## CAB5 (Dephospho-CoA kinase CAB5), Saccharomyces cerevisiae

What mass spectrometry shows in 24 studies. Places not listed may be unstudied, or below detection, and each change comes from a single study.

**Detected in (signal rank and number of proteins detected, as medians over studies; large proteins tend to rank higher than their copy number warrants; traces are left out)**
  cultured cells: no. 2400 of 3900 (20 studies, middle half 2000 to 2700)

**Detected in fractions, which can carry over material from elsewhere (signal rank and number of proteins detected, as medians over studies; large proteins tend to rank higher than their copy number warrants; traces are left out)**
  cultured cells, vacuoles: no. 240 of 1200 (2 studies)
  cultured cells, vacuolar membrane: no. 650 of 2600 (1 study)

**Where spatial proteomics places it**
  endoplasmic reticulum: yeast cells

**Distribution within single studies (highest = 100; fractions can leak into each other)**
  fractions of cultured cells: ER membranes, Rtn1 immunoisolation 100, carbonate-washed membranes 50, crude membranes 28, whole 17
  fractions of cultured cells: 24,000 g pellet 100, 1,000 g pellet 98, 12,000 g pellet 94, 3,000 g pellet 89, down to 78,000 g pellet 16

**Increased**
  tunicamycin (4 h) vs untreated, in wild-type Saccharomyces cerevisiae cells grown in SCD medium: 1.5× (n=4)